## Mus musculus Cry1 (Cryptochrome-1)

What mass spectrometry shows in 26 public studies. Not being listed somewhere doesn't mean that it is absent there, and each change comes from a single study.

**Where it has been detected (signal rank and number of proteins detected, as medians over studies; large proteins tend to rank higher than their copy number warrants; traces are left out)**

activated CD4+ T cells  rank 2800 of 4800 (1 study)
muscle stem cells  rank 3400 of 6900 (1 study)
CD8+ T cells  rank 3700 of 7300 (2 studies, 3000 to 4500)
lymph node T cells  rank 4200 of 7000 (1 study)
embryonic stem cells  rank 4500 of 7200 (2 studies, 4300 to 4700)
liver  rank 4900 of 7800 (2 studies)
blood progenitor cells  rank 5100 of 8300 (1 study)
colon epithelial cells  rank 4800 of 7300 (2 studies, 4700 to 4900)

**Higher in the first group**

primary B cells from mouse lymph nodes, activated in culture; LPS + IL-4 stimulation vs naive: quantified only in LPS + IL-4 (n=3)
B cells purified from lymph nodes of adult C57BL/6 mice; anti-CD40 (40 h) vs naive: quantified only in CD40 (n=3)
B cells purified from lymph nodes of adult C57BL/6 mice; anti-CD40 + IL-4 (40 h) vs naive: quantified only in CD40 + IL-4 (n=3)
B cells purified from lymph nodes of adult C57BL/6 mice; anti-IgM (40 h) vs naive: quantified only in IgM (n=3)
B cells purified from lymph nodes of adult C57BL/6 mice; anti-IgM + anti-CD40 (40 h) vs naive: quantified only in IgM + CD40 (n=3); this study has 2 more such comparisons
membrane fraction of bone marrow cells from INR leukemic mice co-cultured with bone marrow endothelial cells; Compound 27 Elovl1 inhibitor (7 days) vs vehicle: 1.8x (n=3)
primary CD4+ T cells from mice transduced with an empty vector; CD3/CD28 activation for 24 h vs non-stimulated, empty vector: 1.5x (n=4)
CD8+ T cells from wild-type mice; CD3/CD28 stimulation for 48 h vs not stimulated, Foxk1 knockout: 3.6x (n=4)
EpCAM+ colonic epithelial cells sorted from distal colon of C57BL/6 mice; C. rodentium-attached vs non-attached cells, wild-type infection at 6 dpi: 1.4x (n=3)

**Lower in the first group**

primary B cells from mouse lymph nodes, activated in culture; rapamycin vs no rapamycin, both with anti-IgM + anti-CD40 + IL-4: 2.6x (n=3)
primary B cells from mouse lymph nodes; MYCi361 vs untreated, both activated: 2.2x (n=3)
splenic CD23+ B cells from mice, purified and stimulated in vitro; TLR9 ligand added vs none, in Rock1 knockout B cells stimulated with anti-IgM and anti-CD40: 1.3x (n=4)
mouse embryonic stem cells (E14TG2a) differentiated towards epiblast-like cells; 72 h of epiblast-like cell induction vs untreated: 2.1x (n=4)
mouse oocytes and preimplantation embryos; late 2-cell embryo vs late 1-cell embryo: 2.1x (n=3)
livers of adult female mice after 24 h fasting; hepatocyte Tsc1 knockout with RagA GTP vs wild type: 1.4x (n=4)
oocyte-like cells (mini-oocytes) induced in culture from mouse embryonic stem cells vs fully grown oocytes collected from ovaries of mice; 4F mini-oocytes (day 21) vs in vivo fully grown oocytes: 2.1x (n=3)
oocyte-like cells (mini-oocytes) induced in culture from mouse embryonic stem cells vs fully grown oocytes collected from ovaries of mice; 8F mini-oocytes (day 21) vs in vivo fully grown oocytes: 3x (n=3)

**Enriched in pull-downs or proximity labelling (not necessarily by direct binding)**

anti-BMAL1, anti-CLOCK and control IgG chromatin pull-downs from crosslinked nuclear extracts of kidney of adult C57BL/6N mice; BMAL1 pull-down vs control IgG: quantified only in Kidney BMAL1 (n=4)
immunoprecipitates from liver nuclear extracts of mice; anti-PER2 immunoprecipitation vs IgG control, wild-type extract: quantified only in PER2 IP wild-type (n=2)
immunoprecipitates from liver nuclear extracts of mice; anti-PER2 immunoprecipitation from wild-type vs Per1/2 knockout extract: quantified only in PER2 IP wild-type (n=2)
immunoprecipitates from liver nuclear extracts of mice; anti-CRY1 immunoprecipitation from wild-type vs Cry1/2 knockout extract, ZT0: quantified only in CRY1 IP WT ZT0 (n=2)
anti-BMAL1, anti-CLOCK and control IgG chromatin pull-downs from crosslinked nuclear extracts of liver of adult C57BL/6N mice; BMAL1 pull-down vs control IgG: quantified only in Liver BMAL1 (n=4)
anti-BMAL1, anti-CLOCK and control IgG chromatin pull-downs from crosslinked nuclear extracts of liver of adult C57BL/6N mice; CLOCK pull-down vs control IgG: quantified only in Liver CLOCK (n=4)
anti-BMAL1, anti-CLOCK and control IgG chromatin pull-downs from crosslinked nuclear extracts of lung of adult C57BL/6N mice; BMAL1 pull-down vs control IgG: quantified only in Lung BMAL1 (n=4)
anti-BMAL1, anti-CLOCK and control IgG chromatin pull-downs from crosslinked nuclear extracts of lung of adult C57BL/6N mice; CLOCK pull-down vs control IgG: quantified only in Lung CLOCK (n=4)

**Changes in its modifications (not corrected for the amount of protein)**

S588 phosphorylation (P97784): 3T3-L1 adipocytes differentiated in culture from fibroblasts; insulin stimulation vs no insulin, both untreated: 2.4x higher (n=4)
S588 phosphorylation (P97784): mouse Ba/F3 pro-B cells expressing JAK2; ruxolitinib and EPO vs EPO alone, wild-type JAK2: 2.1x lower (n=4)
S588 phosphorylation (P97784): mouse embryonic stem cells (E14TG2a) differentiated towards epiblast-like cells; 24 h of epiblast-like cell induction vs untreated: 4.7x lower (n=4)
S588 phosphorylation (P97784): mouse embryonic stem cells (E14TG2a) differentiated towards epiblast-like cells; 72 h of epiblast-like cell induction vs untreated: 3.7x lower (n=4)